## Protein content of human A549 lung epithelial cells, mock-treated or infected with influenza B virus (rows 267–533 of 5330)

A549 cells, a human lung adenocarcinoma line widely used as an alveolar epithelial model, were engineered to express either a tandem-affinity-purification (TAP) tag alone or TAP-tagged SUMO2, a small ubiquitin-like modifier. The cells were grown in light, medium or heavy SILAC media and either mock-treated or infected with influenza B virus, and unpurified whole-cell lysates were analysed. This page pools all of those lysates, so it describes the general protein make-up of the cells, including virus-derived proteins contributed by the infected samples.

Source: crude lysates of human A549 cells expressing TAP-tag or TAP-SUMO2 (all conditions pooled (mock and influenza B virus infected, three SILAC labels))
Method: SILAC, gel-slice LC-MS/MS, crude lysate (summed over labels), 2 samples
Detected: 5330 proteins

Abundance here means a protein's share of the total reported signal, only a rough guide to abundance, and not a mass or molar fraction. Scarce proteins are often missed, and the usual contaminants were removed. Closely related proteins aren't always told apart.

| Rank | Gene | Protein id | Description | Share (%) |
| --- | --- | --- | --- | --- |
| 267 | PRDX3 | P30048 | Thioredoxin-dependent peroxide reductase, mitochondrial | 0.052 |
| 268 | RPS11 | P62280 | Small ribosomal subunit protein uS17 | 0.052 |
| 269 | RNF213 | Q63HN8 | E3 ubiquitin-protein ligase RNF213 | 0.052 |
| 270 | ETFA | P13804 | Electron transfer flavoprotein subunit alpha, mitochondrial | 0.052 |
| 271 | HADHA | P40939 | Trifunctional enzyme subunit alpha, mitochondrial | 0.051 |
| 272 | HSD17B10 | Q99714 | 3-hydroxyacyl-CoA dehydrogenase type-2 | 0.051 |
| 273 | KPNA2 | P52292 | Importin subunit alpha-1 | 0.051 |
| 274 | HUWE1 | Q7Z6Z7 | E3 ubiquitin-protein ligase HUWE1 | 0.051 |
| 275 | MAP4 | E7EVA0 | Microtubule-associated protein | 0.051 |
| 276 | SF3B3 | Q15393 | Splicing factor 3B subunit 3 | 0.05 |
| 277 | DDX39B | Q13838 | Spliceosome RNA helicase DDX39B | 0.05 |
| 278 | ASPH | Q12797 | Aspartyl/asparaginyl beta-hydroxylase | 0.05 |
| 279 | RARS1 | P54136 | Arginine--tRNA ligase, cytoplasmic | 0.05 |
| 280 | CTNNA1 | P35221 | Catenin alpha-1 | 0.05 |
| 281 | CBR1 | P16152 | Carbonyl reductase [NADPH] 1 | 0.05 |
| 282 | LRRC59 | Q96AG4 | Leucine-rich repeat-containing protein 59 | 0.05 |
| 283 | EIF2S3/EIF2S3B | P41091 | Eukaryotic translation initiation factor 2 subunit 3 | 0.049 |
| 284 | GART | P22102 | Trifunctional purine biosynthetic protein adenosine-3 | 0.049 |
| 285 | USP5 | P45974 | Ubiquitin carboxyl-terminal hydrolase 5 | 0.049 |
| 286 | ZMYM4 | Q5VZL5 | Zinc finger MYM-type protein 4 | 0.049 |
| 287 | FKBP4 | Q02790 | Peptidyl-prolyl cis-trans isomerase FKBP4 | 0.049 |
| 288 | RTN4 | Q9NQC3 | Reticulon-4 | 0.049 |
| 289 | LTA4H | P09960 | Leukotriene A-4 hydrolase | 0.049 |
| 290 | DPYSL2 | Q16555 | Dihydropyrimidinase-related protein 2 | 0.048 |
| 291 | RPS6 | P62753 | Small ribosomal subunit protein eS6 | 0.048 |
| 292 | MYO1C | O00159 | Unconventional myosin-Ic | 0.048 |
| 293 | PCBP1 | Q15365 | Poly(rC)-binding protein 1 | 0.048 |
| 294 | IPO4 | Q8TEX9 | Importin-4 | 0.048 |
| 295 | DDB1 | Q16531 | DNA damage-binding protein 1 | 0.048 |
| 296 | CTPS1 | P17812 | CTP synthase 1 | 0.048 |
| 297 | RPS19 | P39019 | Small ribosomal subunit protein eS19 | 0.048 |
| 298 | RPL27 | P61353 | Large ribosomal subunit protein eL27 | 0.047 |
| 299 | ACTR3 | P61158 | Actin-related protein 3 | 0.047 |
| 300 | UBA2 | Q9UBT2 | SUMO-activating enzyme subunit 2 | 0.047 |
| 301 | PSME1 | Q06323 | Proteasome activator complex subunit 1 | 0.046 |
| 302 | RPS17 | P08708 | Small ribosomal subunit protein eS17 | 0.046 |
| 303 | RPL12 | P30050 | Large ribosomal subunit protein uL11 | 0.046 |
| 304 | RPN1 | P04843 | Dolichyl-diphosphooligosaccharide--protein glycosyltransferase subunit 1 | 0.046 |
| 305 | PRMT1 | Q99873 | Protein arginine N-methyltransferase 1 | 0.046 |
| 306 | HNRNPR | O43390 | Heterogeneous nuclear ribonucleoprotein R | 0.046 |
| 307 | PTGR1 | Q14914 | Prostaglandin reductase 1 | 0.045 |
| 308 | SFN | P31947 | 14-3-3 protein sigma | 0.045 |
| 309 | DDX1 | Q92499 | ATP-dependent RNA helicase DDX1 | 0.045 |
| 310 | TUBA4A | P68366 | Tubulin alpha-4A chain | 0.045 |
| 311 | CAPZB | P47756 | F-actin-capping protein subunit beta | 0.045 |
| 312 | TPT1 | P13693 | Translationally-controlled tumor protein | 0.045 |
| 313 | RPL9 | P32969 | Large ribosomal subunit protein uL6 | 0.045 |
| 314 | VDAC2 | P45880 | Non-selective voltage-gated ion channel VDAC2 | 0.045 |
| 315 | PSMD1 | Q99460 | 26S proteasome non-ATPase regulatory subunit 1 | 0.044 |
| 316 | CAP1 | Q01518 | Adenylyl cyclase-associated protein 1 | 0.044 |
| 317 | MAPRE1 | Q15691 | Microtubule-associated protein RP/EB family member 1 | 0.044 |
| 318 | TNPO1 | Q92973 | Transportin-1 | 0.044 |
| 319 | CORO1C | Q9ULV4 | Coronin-1C | 0.044 |
| 320 | PSMA1 | P25786 | Proteasome subunit alpha type-1 | 0.043 |
| 321 | SLC7A5 | Q01650 | Large neutral amino acids transporter small subunit 1 | 0.043 |
| 322 | SSB | P05455 | Lupus La protein | 0.043 |
| 323 | HNRNPD | Q14103 | Heterogeneous nuclear ribonucleoprotein D0 | 0.043 |
| 324 | H3C1 | P68431 | Histone H3.1 | 0.043 |
| 325 | PARP1 | P09874 | Poly [ADP-ribose] polymerase 1 | 0.043 |
| 326 | PSMD3 | O43242 | 26S proteasome non-ATPase regulatory subunit 3 | 0.043 |
| 327 | PDXK | O00764 | Pyridoxal kinase | 0.042 |
| 328 | OLA1 | Q9NTK5 | Obg-like ATPase 1 | 0.042 |
| 329 | GSTO1 | P78417 | Glutathione S-transferase omega-1 | 0.042 |
| 330 | STAT1 | P42224 | Signal transducer and activator of transcription 1-alpha/beta | 0.042 |
| 331 | SUPT16H | Q9Y5B9 | FACT complex subunit SPT16 | 0.042 |
| 332 | DHX15 | O43143 | ATP-dependent RNA helicase DHX15 | 0.042 |
| 333 | VARS1 | P26640 | Valine--tRNA ligase | 0.042 |
| 334 | HNRNPF | P52597 | Heterogeneous nuclear ribonucleoprotein F | 0.041 |
| 335 | IMPDH2 | P12268 | Inosine-5'-monophosphate dehydrogenase 2 | 0.041 |
| 336 | EXOC7 | Q9UPT5 | Exocyst complex component 7 | 0.041 |
| 337 | KIF5B | P33176 | Kinesin-1 heavy chain | 0.041 |
| 338 | AGR2 | O95994 | Anterior gradient protein 2 homolog | 0.041 |
| 339 | RPS10/RPS10P5 | P46783 | Small ribosomal subunit protein eS10 | 0.041 |
| 340 | TUBB2A | Q13885 | Tubulin beta-2A chain | 0.041 |
| 341 | CACYBP | Q9HB71 | Calcyclin-binding protein | 0.041 |
| 342 | RPL18 | Q07020 | Large ribosomal subunit protein eL18 | 0.041 |
| 343 | RPL23A | P62750 | Large ribosomal subunit protein uL23 | 0.04 |
| 344 | NUMA1 | Q14980 | Nuclear mitotic apparatus protein 1 | 0.04 |
| 345 | SLC25A6 | P12236 | ADP/ATP translocase 3 | 0.04 |
| 346 | FUS | P35637 | RNA-binding protein FUS | 0.04 |
| 347 | MYH10 | P35580 | Myosin-10 | 0.04 |
| 348 | TRIM28 | Q13263 | Transcription intermediary factor 1-beta | 0.04 |
| 349 | MKI67 | P46013 | Proliferation marker protein Ki-67 | 0.04 |
| 350 | ETFB | P38117 | Electron transfer flavoprotein subunit beta | 0.04 |
| 351 | COPB1 | P53618 | Coatomer subunit beta | 0.04 |
| 352 | IMMT | Q16891 | MICOS complex subunit MIC60 | 0.04 |
| 353 | RPLP1 | P05386 | Large ribosomal subunit protein P1 | 0.039 |
| 354 | PSMD11 | O00231 | 26S proteasome non-ATPase regulatory subunit 11 | 0.039 |
| 355 | RPL22 | P35268 | Large ribosomal subunit protein eL22 | 0.039 |
| 356 | ILF2 | Q12905 | Interleukin enhancer-binding factor 2 | 0.039 |
| 357 | MARS1 | P56192 | Methionine--tRNA ligase, cytoplasmic | 0.039 |
| 358 | ESYT1 | Q9BSJ8 | Extended synaptotagmin-1 | 0.039 |
| 359 | CTSD | P07339 | Cathepsin D | 0.039 |
| 360 | RAB10 | P61026 | Ras-related protein Rab-10 | 0.039 |
| 361 | KRT19 | P08727 | Keratin, type I cytoskeletal 19 | 0.039 |
| 362 | MYL6 | P60660 | Myosin light polypeptide 6 | 0.039 |
| 363 | TPR | P12270 | Nucleoprotein TPR | 0.039 |
| 364 | RUVBL2 | Q9Y230 | RuvB-like 2 | 0.039 |
| 365 | PSMA4 | P25789 | Proteasome subunit alpha type-4 | 0.038 |
| 366 | RPS15 | P62841 | Small ribosomal subunit protein uS19 | 0.038 |
| 367 | ARF1 | P84077 | ADP-ribosylation factor 1 | 0.038 |
| 368 | RUVBL1 | Q9Y265 | RuvB-like 1 | 0.038 |
| 369 | TRAPPC9 | Q96Q05 | Trafficking protein particle complex subunit 9 | 0.038 |
| 370 | CS | O75390 | Citrate synthase, mitochondrial | 0.038 |
| 371 | HNRNPA3 | P51991 | Heterogeneous nuclear ribonucleoprotein A3 | 0.038 |
| 372 | MYO1B | O43795 | Unconventional myosin-Ib | 0.038 |
| 373 | GARS1 | P41250 | Glycine--tRNA ligase | 0.038 |
| 374 | SRSF3 | P84103 | Serine/arginine-rich splicing factor 3 | 0.038 |
| 375 | LMNB1 | P20700 | Lamin-B1 | 0.037 |
| 376 | ITGB1 | P05556 | Integrin beta-1 | 0.037 |
| 377 | QARS1 | P47897 | Glutamine--tRNA ligase | 0.037 |
| 378 | CD44 | P16070 | CD44 antigen | 0.037 |
| 379 | PSME2 | Q9UL46 | Proteasome activator complex subunit 2 | 0.037 |
| 380 | LARS1 | Q9P2J5 | Leucine--tRNA ligase, cytoplasmic | 0.037 |
| 381 | ECHS1 | P30084 | Enoyl-CoA hydratase, mitochondrial | 0.037 |
| 382 | MYBBP1A | Q9BQG0 | Myb-binding protein 1A | 0.037 |
| 383 | EIF3L | Q9Y262 | Eukaryotic translation initiation factor 3 subunit L | 0.037 |
| 384 | GLUD1 | P00367 | Glutamate dehydrogenase 1, mitochondrial | 0.037 |
| 385 | PGLS | O95336 | 6-phosphogluconolactonase | 0.036 |
| 386 | TJP1 | Q07157 | Tight junction protein 1 | 0.036 |
| 387 | TOP2A | P11388 | DNA topoisomerase 2-alpha | 0.036 |
| 388 | MCM7 | P33993 | DNA replication licensing factor MCM7 | 0.036 |
| 389 | PTGES3 | Q15185 | Prostaglandin E synthase 3 | 0.036 |
| 390 | PPP1CA | P62136 | Serine/threonine-protein phosphatase PP1-alpha catalytic subunit | 0.036 |
| 391 | GLS | O94925 | Glutaminase kidney isoform, mitochondrial | 0.036 |
| 392 | RPL23 | P62829 | Large ribosomal subunit protein uL14 | 0.036 |
| 393 | PSMA6 | P60900 | Proteasome subunit alpha type-6 | 0.036 |
| 394 | PSMC5 | P62195 | 26S proteasome regulatory subunit 8 | 0.036 |
| 395 | HDLBP | Q00341 | Vigilin | 0.036 |
| 396 | MCM3 | P25205 | DNA replication licensing factor MCM3 | 0.036 |
| 397 | EEF1A2 | Q05639 | Elongation factor 1-alpha 2 | 0.036 |
| 398 | ARPC2 | O15144 | Actin-related protein 2/3 complex subunit 2 | 0.036 |
| 399 | HNRNPA0 | Q13151 | Heterogeneous nuclear ribonucleoprotein A0 | 0.035 |
| 400 | KTN1 | Q86UP2 | Kinectin | 0.035 |
| 401 | UQCRC2 | P22695 | Cytochrome b-c1 complex subunit 2, mitochondrial | 0.035 |
| 402 | CAVIN1 | Q6NZI2 | Caveolae-associated protein 1 | 0.035 |
| 403 | CUL3 | Q13618 | Cullin-3 | 0.035 |
| 404 | KARS1 | Q15046 | Lysine--tRNA ligase | 0.035 |
| 405 | RANBP1 | P43487 | Ran-specific GTPase-activating protein | 0.035 |
| 406 | RRBP1 | Q9P2E9 | Ribosome-binding protein 1 | 0.035 |
| 407 | UBR4 | Q5T4S7 | E3 ubiquitin-protein ligase UBR4 | 0.034 |
| 408 | APRT | P07741 | Adenine phosphoribosyltransferase | 0.034 |
| 409 | RPN2 | P04844 | Dolichyl-diphosphooligosaccharide--protein glycosyltransferase subunit 2 | 0.034 |
| 410 | MCM6 | Q14566 | DNA replication licensing factor MCM6 | 0.034 |
| 411 | HNRNPUL1 | Q9BUJ2 | Heterogeneous nuclear ribonucleoprotein U-like protein 1 | 0.034 |
| 412 | PSMC4 | P43686 | 26S proteasome regulatory subunit 6B | 0.034 |
| 413 | UQCRC1 | P31930 | Cytochrome b-c1 complex subunit 1, mitochondrial | 0.034 |
| 414 | PSMA5 | P28066 | Proteasome subunit alpha type-5 | 0.034 |
| 415 | SERPINH1 | P50454 | Serpin H1 | 0.034 |
| 416 | SEPTIN9 | Q9UHD8 | Septin-9 | 0.034 |
| 417 | VPS35 | Q96QK1 | Vacuolar protein sorting-associated protein 35 | 0.034 |
| 418 | HNRNPAB | Q99729 | Heterogeneous nuclear ribonucleoprotein A/B | 0.034 |
| 419 | POR | P16435 | NADPH--cytochrome P450 reductase | 0.034 |
| 420 | BLVRB | P30043 | Flavin reductase (NADPH) | 0.034 |
| 421 | EIF3C/EIF3CL | Q99613 | Eukaryotic translation initiation factor 3 subunit C | 0.033 |
| 422 | RAB11B/RAB11A | Q15907 | Ras-related protein Rab-11B | 0.033 |
| 423 | COPG1 | Q9Y678 | Coatomer subunit gamma-1 | 0.033 |
| 424 | RPL14 | P50914 | Large ribosomal subunit protein eL14 | 0.033 |
| 425 | PSMB1 | P20618 | Proteasome subunit beta type-1 | 0.033 |
| 426 | EIF4A3 | P38919 | Eukaryotic initiation factor 4A-III | 0.033 |
| 427 | PSMA2 | P25787 | Proteasome subunit alpha type-2 | 0.033 |
| 428 | PSMC2 | P35998 | 26S proteasome regulatory subunit 7 | 0.033 |
| 429 | ATP1A1 | P05023 | Sodium/potassium-transporting ATPase subunit alpha-1 | 0.033 |
| 430 | NACA | E9PAV3 | Nascent polypeptide-associated complex subunit alpha, muscle-specific form | 0.033 |
| 431 | PEBP1 | P30086 | Phosphatidylethanolamine-binding protein 1 | 0.033 |
| 432 | FUBP1 | Q96AE4 | Far upstream element-binding protein 1 | 0.033 |
| 433 | SERBP1 | Q8NC51 | SERPINE1 mRNA-binding protein 1 | 0.033 |
| 434 | GMPS | P49915 | GMP synthase [glutamine-hydrolyzing] | 0.033 |
| 435 | KHSRP | Q92945 | Far upstream element-binding protein 2 | 0.032 |
| 436 | EHD1 | Q9H4M9 | EH domain-containing protein 1 | 0.032 |
| 437 | XRN2 | Q9H0D6 | 5'-3' exoribonuclease 2 | 0.032 |
| 438 | SOD1 | P00441 | Superoxide dismutase [Cu-Zn] | 0.032 |
| 439 | RPL13A | P40429 | Large ribosomal subunit protein uL13 | 0.032 |
| 440 | PSMB2 | P49721 | Proteasome subunit beta type-2 | 0.032 |
| 441 | APEX1 | P27695 | DNA repair nuclease/redox regulator APEX1 | 0.032 |
| 442 | TRAP1 | Q12931 | Heat shock protein 75 kDa, mitochondrial | 0.032 |
| 443 | RPL15 | P61313 | Large ribosomal subunit protein eL15 | 0.032 |
| 444 | CDK1 | P06493 | Cyclin-dependent kinase 1 | 0.032 |
| 445 | RBBP7 | Q16576 | Histone-binding protein RBBP7 | 0.032 |
| 446 | HPRT1 | P00492 | Hypoxanthine-guanine phosphoribosyltransferase | 0.032 |
| 447 | COPB2 | P35606 | Coatomer subunit beta' | 0.032 |
| 448 | DARS1 | P14868 | Aspartate--tRNA ligase, cytoplasmic | 0.032 |
| 449 | CKAP4 | Q07065 | Cytoskeleton-associated protein 4 | 0.032 |
| 450 | PDLIM1 | O00151 | PDZ and LIM domain protein 1 | 0.032 |
| 451 | SRSF1 | Q07955 | Serine/arginine-rich splicing factor 1 | 0.032 |
| 452 | RPL19 | P84098 | Large ribosomal subunit protein eL19 | 0.031 |
| 453 | ZC3HAV1 | Q7Z2W4 | Zinc finger CCCH-type antiviral protein 1 | 0.031 |
| 454 | AP2A1 | O95782 | AP-2 complex subunit alpha-1 | 0.031 |
| 455 | MCM4 | P33991 | DNA replication licensing factor MCM4 | 0.031 |
| 456 | PSMD6 | Q15008 | 26S proteasome non-ATPase regulatory subunit 6 | 0.031 |
| 457 | AKR1D1 | P51857 | Aldo-keto reductase family 1 member D1 | 0.031 |
| 458 | EIF2S1 | P05198 | Eukaryotic translation initiation factor 2 subunit 1 | 0.031 |
| 459 | EIF4H | Q15056 | Eukaryotic translation initiation factor 4H | 0.031 |
| 460 | CSRP1 | P21291 | Cysteine and glycine-rich protein 1 | 0.031 |
| 461 | ETF1 | P62495 | Eukaryotic peptide chain release factor subunit 1 | 0.031 |
| 462 | EIF4G2 | P78344 | Eukaryotic translation initiation factor 4 gamma 2 | 0.031 |
| 463 | NASP | P49321 | Nuclear autoantigenic sperm protein | 0.03 |
| 464 | TFRC | P02786 | Transferrin receptor protein 1 | 0.03 |
| 465 | SHMT2 | P34897 | Serine hydroxymethyltransferase, mitochondrial | 0.03 |
| 466 | RALY | Q9UKM9 | RNA-binding protein Raly | 0.03 |
| 467 | EIF3F | O00303 | Eukaryotic translation initiation factor 3 subunit F | 0.03 |
| 468 | BTF3 | P20290 | Transcription factor BTF3 | 0.03 |
| 469 | PSMC3 | P17980 | 26S proteasome regulatory subunit 6A | 0.03 |
| 470 | MYL12B | O14950 | Myosin regulatory light chain 12B | 0.03 |
| 471 | WARS1 | P23381 | Tryptophan--tRNA ligase, cytoplasmic | 0.03 |
| 472 | RPL11 | P62913 | Large ribosomal subunit protein uL5 | 0.03 |
| 473 | CAPN1 | P07384 | Calpain-1 catalytic subunit | 0.03 |
| 474 | HEATR1 | Q9H583 | HEAT repeat-containing protein 1 | 0.03 |
| 475 | GTF2I | P78347 | General transcription factor II-I | 0.029 |
| 476 | EIF6 | P56537 | Eukaryotic translation initiation factor 6 | 0.029 |
| 477 | PSMC1 | P62191 | 26S proteasome regulatory subunit 4 | 0.029 |
| 478 | DNAJA1 | P31689 | DnaJ homolog subfamily A member 1 | 0.029 |
| 479 | MAT2A | P31153 | S-adenosylmethionine synthase isoform type-2 | 0.029 |
| 480 | PSMC6 | P62333 | 26S proteasome regulatory subunit 10B | 0.029 |
| 481 | ANP32B | Q92688 | Acidic leucine-rich nuclear phosphoprotein 32 family member B | 0.029 |
| 482 | MCM2 | P49736 | DNA replication licensing factor MCM2 | 0.029 |
| 483 | GLRX3 | O76003 | Glutaredoxin-3 | 0.029 |
| 484 | HNRNPDL | O14979 | Heterogeneous nuclear ribonucleoprotein D-like | 0.029 |
| 485 | NIBAN2 | Q96TA1 | Protein Niban 2 | 0.029 |
| 486 | OTUB1 | Q96FW1 | Ubiquitin thioesterase OTUB1 | 0.029 |
| 487 | PNP | P00491 | Purine nucleoside phosphorylase | 0.029 |
| 488 | HADHB | P55084 | Trifunctional enzyme subunit beta, mitochondrial | 0.029 |
| 489 | ECH1 | Q13011 | Delta(3,5)-Delta(2,4)-dienoyl-CoA isomerase, mitochondrial | 0.028 |
| 490 | SSRP1 | Q08945 | FACT complex subunit SSRP1 | 0.028 |
| 491 | YWHAH | Q04917 | 14-3-3 protein eta | 0.028 |
| 492 | PLOD2 | O00469 | Procollagen-lysine,2-oxoglutarate 5-dioxygenase 2 | 0.028 |
| 493 | CRYZ | Q08257 | Quinone oxidoreductase | 0.028 |
| 494 | APMAP | Q9HDC9 | Adipocyte plasma membrane-associated protein | 0.028 |
| 495 | FKBP3 | Q00688 | Peptidyl-prolyl cis-trans isomerase FKBP3 | 0.028 |
| 496 | LACTB2 | Q53H82 | Endoribonuclease LACTB2 | 0.028 |
| 497 | PSAT1 | Q9Y617 | Phosphoserine aminotransferase | 0.028 |
| 498 | EIF3E | P60228 | Eukaryotic translation initiation factor 3 subunit E | 0.028 |
| 499 | HYOU1 | Q9Y4L1 | Hypoxia up-regulated protein 1 | 0.028 |
| 500 | NARS1 | O43776 | Asparagine--tRNA ligase, cytoplasmic | 0.028 |
| 501 | RPL17 | P18621 | Large ribosomal subunit protein uL22 | 0.027 |
| 502 | RRM1 | P23921 | Ribonucleoside-diphosphate reductase large subunit | 0.027 |
| 503 | CKAP5 | Q14008 | Cytoskeleton-associated protein 5 | 0.027 |
| 504 | SLC1A5 | Q15758 | Neutral amino acid transporter B(0) | 0.027 |
| 505 | IDH1 | O75874 | Isocitrate dehydrogenase [NADP] cytoplasmic | 0.027 |
| 506 | GSPT1 | P15170 | Eukaryotic peptide chain release factor GTP-binding subunit ERF3A | 0.027 |
| 507 | PAFAH1B3 | Q15102 | Platelet-activating factor acetylhydrolase IB subunit alpha1 | 0.027 |
| 508 | YARS1 | P54577 | Tyrosine--tRNA ligase, cytoplasmic | 0.027 |
| 509 | RNPEP | Q9H4A4 | Aminopeptidase B | 0.027 |
| 510 | ECPAS | Q5VYK3 | Proteasome adapter and scaffold protein ECM29 | 0.027 |
| 511 | MACF1 | H3BPE1 | Microtubule actin crosslinking factor 1 | 0.027 |
| 512 | ABCE1 | P61221 | ATP-binding cassette sub-family E member 1 | 0.027 |
| 513 | CAV1 | Q03135 | Caveolin-1 | 0.027 |
| 514 | CCAR2 | Q8N163 | Cell cycle and apoptosis regulator protein 2 | 0.026 |
| 515 | SUMO3 | P55854 | Small ubiquitin-related modifier 3 | 0.026 |
| 516 | CAST | P20810 | Calpastatin | 0.026 |
| 517 | RANBP2 | P49792 | E3 SUMO-protein ligase RanBP2 | 0.026 |
| 518 | ACACA | Q13085 | Acetyl-CoA carboxylase 1 | 0.026 |
| 519 | ACADVL | P49748 | Very long-chain specific acyl-CoA dehydrogenase, mitochondrial | 0.026 |
| 520 | IGF2BP1 | Q9NZI8 | Insulin-like growth factor 2 mRNA-binding protein 1 | 0.026 |
| 521 | PSMD13 | Q9UNM6 | 26S proteasome non-ATPase regulatory subunit 13 | 0.026 |
| 522 | DDX17 | Q92841 | Probable ATP-dependent RNA helicase DDX17 | 0.026 |
| 523 | MCM5 | P33992 | DNA replication licensing factor MCM5 | 0.026 |
| 524 | RPL35 | P42766 | Large ribosomal subunit protein uL29 | 0.026 |
| 525 | CALM2 | E7EMB3 | Calmodulin | 0.025 |
| 526 | NUDC | Q9Y266 | Nuclear migration protein nudC | 0.025 |
| 527 | ABCC1 | P33527 | Multidrug resistance-associated protein 1 | 0.025 |
| 528 | ALDH7A1 | P49419 | Alpha-aminoadipic semialdehyde dehydrogenase | 0.025 |
| 529 | EHD2 | Q9NZN4 | EH domain-containing protein 2 | 0.025 |
| 530 | ESD | P10768 | S-formylglutathione hydrolase | 0.025 |
| 531 | MACROH2A1 | O75367 | Core histone macro-H2A.1 | 0.025 |
| 532 | COTL1 | Q14019 | Coactosin-like protein | 0.025 |
| 533 | SF3B2 | Q13435 | Splicing factor 3B subunit 2 | 0.025 |